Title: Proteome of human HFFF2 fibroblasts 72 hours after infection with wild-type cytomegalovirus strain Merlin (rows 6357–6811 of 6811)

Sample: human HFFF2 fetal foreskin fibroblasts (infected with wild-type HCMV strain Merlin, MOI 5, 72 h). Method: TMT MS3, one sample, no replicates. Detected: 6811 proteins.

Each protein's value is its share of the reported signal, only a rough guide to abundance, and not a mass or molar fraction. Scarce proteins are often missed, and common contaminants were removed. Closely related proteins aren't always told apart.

rank,gene name,amount (ppm)
6357,LCMT2,9.1
6358,NFYC,9.1
6359,NDOR1,9
6360,QSER1,9
6361,RIT1,9
6362,YJU2B,9
6363,ATF7IP,9
6364,KEAP1,9
6365,CHTF8,9
6366,PNO1,9
6367,MTF1,9
6368,TMEM223,9
6369,KIAA0513,9
6370,TNK2,9
6371,CWC25,9
6372,TRIT1,9
6373,PTBP2,8.9
6374,GCNT4,8.9
6375,SERINC1,8.9
6376,FCHSD1,8.9
6377,SEMA3C,8.9
6378,MED7,8.9
6379,SCNM1,8.8
6380,ZNF516,8.8
6381,WDR37,8.8
6382,POLK,8.8
6383,ANKRD13D,8.8
6384,SUGP2,8.8
6385,MTX2,8.8
6386,RANBP10,8.8
6387,MFAP2,8.8
6388,SPICE1,8.8
6389,MYADM,8.8
6390,ORC4,8.8
6391,IFT172,8.8
6392,DIS3L,8.8
6393,LIMS3,8.8
6394,TAF6L,8.7
6395,BST2,8.7
6396,NUDT2,8.7
6397,SNX21,8.7
6398,PTPRS,8.7
6399,CAMKK2,8.7
6400,PEX1,8.6
6401,TXNIP,8.6
6402,DKK1,8.6
6403,C1orf43,8.6
6404,ZDHHC17,8.6
6405,TECPR1,8.6
6406,FGFR1,8.6
6407,DCAKD,8.6
6408,ERBB2,8.6
6409,POLR3F,8.6
6410,ABHD5,8.5
6411,LTBP4,8.5
6412,WDR53,8.5
6413,IQSEC2,8.5
6414,DMPK,8.5
6415,DEGS1,8.5
6416,AURKB,8.5
6417,BCL2L12,8.5
6418,RAB28,8.5
6419,DTX2,8.4
6420,DPY19L4,8.4
6421,COX11,8.4
6422,SPOCK1,8.4
6423,ADPRH,8.4
6424,ABHD4,8.4
6425,SORBS1,8.4
6426,PTPRG,8.4
6427,MOCOS,8.4
6428,PLEKHG2,8.3
6429,SMAD9,8.3
6430,TMEM161A,8.3
6431,MYO9A,8.3
6432,MRGPRF,8.3
6433,PLCB1,8.3
6434,GINS1,8.3
6435,ZFYVE26,8.3
6436,LHPP,8.3
6437,CENATAC,8.2
6438,SERF1A,8.2
6439,TDP1,8.2
6440,ETNK1,8.2
6441,LCOR,8.1
6442,RPGR,8.1
6443,PARP10,8.1
6444,EVA1B,8.1
6445,ANKS1A,8.1
6446,APOBEC3C,8.1
6447,GMNN,8.1
6448,NPR1,8
6449,ARID3B,8
6450,OCLN,8
6451,BBS7,8
6452,PCDHGA11,8
6453,TBPL1,8
6454,DENND5A,8
6455,RNF169,8
6456,NSUN6,8
6457,CSNK1G1,8
6458,TUBGCP5,7.9
6459,TNIK,7.9
6460,TPRN,7.9
6461,WDFY2,7.9
6462,SDC4,7.9
6463,ALKBH3,7.8
6464,TNFRSF12A,7.8
6465,INHBA,7.8
6466,ENGASE,7.8
6467,FBXO4,7.8
6468,SHARPIN,7.8
6469,ZHX1,7.8
6470,BTN2A1,7.8
6471,MSL1,7.8
6472,NTM,7.8
6473,AHDC1,7.8
6474,RAD18,7.7
6475,PPFIBP2,7.7
6476,ABLIM3,7.7
6477,SLC25A17,7.7
6478,GZF1,7.7
6479,HOXC11,7.7
6480,TAF10,7.7
6481,CEP104,7.7
6482,ZHX3,7.6
6483,TEAD3,7.6
6484,MSANTD2,7.6
6485,SGCE,7.6
6486,CASP4,7.6
6487,FRA10AC1,7.6
6488,SUFU,7.6
6489,RALGPS2,7.6
6490,TCEAL9,7.6
6491,PIGQ,7.6
6492,PLEKHA8,7.6
6493,ALMS1,7.6
6494,NOTCH1,7.5
6495,SPPL2B,7.5
6496,HYCC2,7.5
6497,CBLB,7.5
6498,KAZN,7.5
6499,ILRUN,7.5
6500,EEPD1,7.4
6501,CREB3L1,7.4
6502,CSPP1,7.4
6503,MTFR2,7.4
6504,OSTC,7.4
6505,TRHDE,7.4
6506,AGO1,7.4
6507,SCARF2,7.4
6508,DCBLD2,7.4
6509,SV2A,7.4
6510,TRAF4,7.4
6511,GFOD2,7.4
6512,KMT2D,7.4
6513,RAPGEF2,7.3
6514,CFAP298,7.3
6515,TCTN3,7.3
6516,UBE2J2,7.3
6517,DHRS11,7.3
6518,PEAR1,7.2
6519,STIL,7.2
6520,FST,7.2
6521,VEZF1,7.2
6522,ULK1,7.2
6523,REST,7.2
6524,RIC1,7.2
6525,CDC6,7.2
6526,MEX3D,7.1
6527,BTBD2,7.1
6528,B4GALNT1,7.1
6529,CLSTN3,7.1
6530,BAD,7.1
6531,OARD1,7.1
6532,SUSD5,7.1
6533,KLHL20,7.1
6534,SDHAF4,7.1
6535,KCNN2,7.1
6536,ARID3A,7.1
6537,SEMA3A,7.1
6538,EFEMP1,7.1
6539,KLF4,7.1
6540,STX11,7
6541,DLC1,7
6542,CLIC3,7
6543,KDM6A,6.9
6544,MT1E,6.9
6545,TBC1D10A,6.9
6546,XIRP1,6.9
6547,COQ10B,6.9
6548,HIRIP3,6.9
6549,CHD7,6.9
6550,WDTC1,6.8
6551,DERPC,6.8
6552,RNF126,6.8
6553,SMUG1,6.8
6554,FGFR1OP2,6.8
6555,RHBDF1,6.8
6556,ZFHX3,6.8
6557,ZNF821,6.8
6558,TTC12,6.8
6559,CLUAP1,6.7
6560,SKA1,6.7
6561,NOA1,6.7
6562,FBXL8,6.7
6563,NGRN,6.7
6564,COX20,6.7
6565,TSHZ3,6.7
6566,EEF1AKMT1,6.7
6567,FBXO28,6.6
6568,MIGA2,6.6
6569,NAA20,6.6
6570,CADM1,6.6
6571,CCDC127,6.6
6572,ATPAF2,6.6
6573,PLEKHG3,6.6
6574,PTOV1,6.6
6575,BBS2,6.6
6576,DDX49,6.6
6577,TTYH3,6.6
6578,DPY19L1,6.6
6579,LGALS9,6.5
6580,CDCA8,6.5
6581,DMXL1,6.5
6582,RLIM,6.5
6583,SALL1,6.5
6584,FEZ2,6.5
6585,GATD1,6.5
6586,FAM89B,6.5
6587,HDAC8,6.5
6588,ZWINT,6.4
6589,NUDCD2,6.4
6590,NUDT12,6.4
6591,TMEM128,6.4
6592,LRRC1,6.4
6593,PHC3,6.4
6594,COL15A1,6.4
6595,WWP2,6.4
6596,KIF20A,6.3
6597,C15orf39,6.3
6598,PBLD,6.3
6599,CEP152,6.3
6600,THAP12,6.2
6601,CXXC1,6.2
6602,CLCN3,6.2
6603,KLHL12,6.2
6604,SPOP,6.1
6605,NR2F1,6.1
6606,LDAH,6.1
6607,BICD1,6.1
6608,RPP25L,6.1
6609,MON1A,6
6610,WDR20,6
6611,PSMG4,5.9
6612,HMG20B,5.9
6613,RFWD3,5.9
6614,AGPAT5,5.9
6615,TRAK1,5.8
6616,STK17A,5.8
6617,BCOR,5.8
6618,IQCB1,5.7
6619,PYGO2,5.7
6620,PAG1,5.7
6621,ZNHIT2,5.6
6622,NATD1,5.6
6623,ING2,5.6
6624,BACC1,5.6
6625,SERPINB2,5.6
6626,LRP8,5.6
6627,PDE4A,5.5
6628,C2CD4C,5.5
6629,LRP10,5.5
6630,B4GALT7,5.5
6631,EPHB3,5.5
6632,MLLT11,5.5
6633,PTCD2,5.5
6634,DUSP11,5.5
6635,GGACT,5.4
6636,TAB2,5.4
6637,MBIP,5.4
6638,POLR2D,5.4
6639,PGBD3,5.4
6640,OPA3,5.4
6641,INO80B,5.4
6642,TMEM62,5.4
6643,DNTTIP1,5.4
6644,ADAMTS12,5.3
6645,COMMD1,5.3
6646,SSBP3,5.3
6647,SLC12A7,5.3
6648,CUTC,5.3
6649,HSPA12B,5.3
6650,C9orf85,5.3
6651,CCDC14,5.3
6652,MFSD10,5.3
6653,NSMCE4A,5.3
6654,ZNF414,5.3
6655,TRIM41,5.2
6656,MED20,5.2
6657,SGIP1,5.2
6658,ZKSCAN1,5.2
6659,CTU1,5.2
6660,CYBA,5.2
6661,DCHS1,5.2
6662,SARAF,5.1
6663,SNX25,5.1
6664,HECA,5.1
6665,UBN2,5.1
6666,TANGO2,5.1
6667,SMPDL3A,5
6668,CAMLG,5
6669,MCC,5
6670,NHSL1,5
6671,ROR1,5
6672,KHNYN,5
6673,NLRP1,5
6674,CIAO3,5
6675,PLA2R1,4.9
6676,FERMT1,4.9
6677,RPP14,4.9
6678,ZMIZ1,4.9
6679,NRDE2,4.7
6680,TRIM2,4.7
6681,MKRN1,4.7
6682,BCL2L1,4.7
6683,IRF2,4.7
6684,CBX6,4.7
6685,RSL24D1,4.7
6686,MCOLN1,4.7
6687,MARCHF7,4.7
6688,SPINDOC,4.6
6689,SPIRE1,4.6
6690,MTG2,4.6
6691,BLOC1S5,4.6
6692,IGSF8,4.6
6693,AP5Z1,4.6
6694,ICAM5,4.6
6695,MND1,4.6
6696,ACAP3,4.6
6697,GGT3P,4.6
6698,RSPRY1,4.5
6699,MTG1,4.5
6700,CENPQ,4.5
6701,ATF6B,4.5
6702,FOSB,4.4
6703,IDO1,4.4
6704,SELENOF,4.4
6705,EPM2AIP1,4.4
6706,FBXW8,4.3
6707,TRPM7,4.3
6708,PJA2,4.3
6709,RASSF7,4.3
6710,ZNF644,4.3
6711,KLHL36,4.3
6712,PRG4,4.2
6713,PRELP,4.2
6714,RHBDD2,4.2
6715,MAP3K6,4.2
6716,NEDD4L,4.2
6717,DUSP22,4.2
6718,RPS6KA5,4.2
6719,CHD6,4.2
6720,OSBPL10,4.1
6721,OMA1,4.1
6722,SOD3,4.1
6723,TRIM68,4.1
6724,BST1,4.1
6725,ATF1,4.1
6726,TSPAN14,4.1
6727,NPAT,4
6728,TRUB2,4
6729,CCND3,4
6730,ALX4,4
6731,RSAD2,4
6732,RBM43,3.9
6733,MBTPS1,3.9
6734,KANSL1,3.9
6735,TRMT11,3.9
6736,ITPKB,3.8
6737,PPIP5K1,3.8
6738,GPAM,3.8
6739,CHCHD5,3.8
6740,MAFG,3.7
6741,PIAS1,3.7
6742,TSR2,3.7
6743,GINM1,3.6
6744,DHX58,3.6
6745,PHF20L1,3.6
6746,XIAP,3.6
6747,SPATA18,3.5
6748,IGF1R,3.5
6749,WDR87,3.5
6750,DENND2A,3.4
6751,GPR176,3.4
6752,IRS1,3.4
6753,SLC8A1,3.4
6754,CDCA5,3.3
6755,TSPAN31,3.3
6756,GET1,3.3
6757,TGFBR1,3.3
6758,ZNF787,3.3
6759,ARHGEF6,3.3
6760,SDC3,3.3
6761,CTNNBIP1,3.3
6762,ASB3,3.3
6763,COQ5,3.2
6764,IFT70A,3.2
6765,FAM185A,3.2
6766,ZMIZ2,3.1
6767,GON7,3.1
6768,FBXO7,3.1
6769,SNRNP48,3.1
6770,PKIG,3.1
6771,OAS1,3
6772,DAAM2,3
6773,DCBLD1,3
6774,CDS2,3
6775,TEPSIN,2.9
6776,EPHB4,2.9
6777,BMPR1A,2.9
6778,ACVR1,2.9
6779,PGAP1,2.8
6780,RGS12,2.8
6781,SKA3,2.8
6782,TTC14,2.8
6783,OR10G3,2.8
6784,ZNF618,2.8
6785,RCAN1,2.8
6786,LBH,2.8
6787,BLZF1,2.7
6788,IRAK1,2.7
6789,CLMP,2.7
6790,BRCA2,2.6
6791,FUT11,2.6
6792,ODF2,2.6
6793,MLLT6,2.5
6794,VPS9D1,2.5
6795,LENG9,2.4
6796,PRR3,2.4
6797,FAM8A1,2.4
6798,LPGAT1,2.2
6799,ZNF593,2.2
6800,RIPOR2,2.2
6801,CCNA2,2.2
6802,TXNDC15,2.1
6803,ABL2,2
6804,TRAF3IP2,2
6805,CCDC8,2
6806,IRAK2,1.9
6807,DDX60L,1.8
6808,CTSO,1.7
6809,EFHC2,1.5
6810,PLEKHO1,1.5
6811,DCAF16,1.5